PAF1 Proteasome subunit alpha type-1, Oryza sativa

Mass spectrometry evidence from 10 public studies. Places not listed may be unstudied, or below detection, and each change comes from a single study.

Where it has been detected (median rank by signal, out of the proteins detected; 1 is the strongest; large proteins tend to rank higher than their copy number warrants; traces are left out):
- cultured cells	no. 170 of 1900 (1 study)
- shoot	no. 390 of 4300 (1 study)
- shoot (Oryza sativa with Rhizoctonia solani)	no. 400 of 4300 (1 study)
- seedling	no. 530 of 4200 (1 study)
- leaf	no. 680 of 6800 (6 studies, 390 to 1300)
- seed	no. 890 of 6000 (1 study)
- anther	no. 490 of 1700 (1 study)
- leaf (Oryza sativa with Magnaporthe oryzae)	no. 570 of 2300 (1 study)

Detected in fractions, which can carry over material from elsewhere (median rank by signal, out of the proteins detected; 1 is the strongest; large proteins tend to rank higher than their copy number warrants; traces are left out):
- shoot, extracellular vesicles (Oryza sativa with Rhizoctonia solani)	no. 470 of 3300 (1 study)
- shoot, extracellular vesicles	no. 650 of 3900 (1 study)